# Fatty acids, bile acids and eicosanoids in cecal contents of chow-fed 129S1/SvImJ mice

Cecal contents were collected from 129S1/SvImJ mice kept on standard chow and fasted for two hours. Extracts were analysed by reversed-phase LC-MS in negative ion mode with a targeted panel of free fatty acids, bile acids and eicosanoids. Cecal contents are mostly gut bacteria and undigested food, so both diet and microbial metabolism shape what is found there.

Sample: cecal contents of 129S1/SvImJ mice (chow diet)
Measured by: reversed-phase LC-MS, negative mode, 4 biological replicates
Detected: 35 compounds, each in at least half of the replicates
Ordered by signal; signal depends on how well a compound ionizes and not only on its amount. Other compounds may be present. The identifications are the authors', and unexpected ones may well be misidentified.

Linoleic acid
Oleic acid
Palmitic acid
Stearic acid
Palmitoleic acid
gamma-Linolenic acid
Deoxycholic acid
Tauro-beta-muricholic acid
DHA
Arachidonic acid
Myristic acid
EPA
beta-Muricholic acid
Dihomo-gamma-linolenic acid
alpha-Muricholic acid
Docosapentaenoic acid
Cholic acid
Adrenic acid
Taurodeoxycholic acid
Taurocholic acid
Taurohyodeoxycholic acid or Tauroursodeoxycholic acid
Lithocholic acid
Myristoleic acid
Taurochenodeoxycholic acid
Chenodeoxycholic acid
Taurolithocholic acid
LXA4
5-HETE
12(S)-HETE
15(S)-HETE
LTB4
9-HETE
Glycodeoxycholic acid
PGE1
Glycocholic acid

Long-chain fatty acids such as linoleic, oleic, palmitic and stearic acid lead this panel. Among bile acids, deoxycholic acid, a secondary bile acid made by gut bacteria, gives the strongest signal, ahead of tauro-beta-muricholic acid. Eicosanoids such as the HETEs and LTB4 are near the bottom.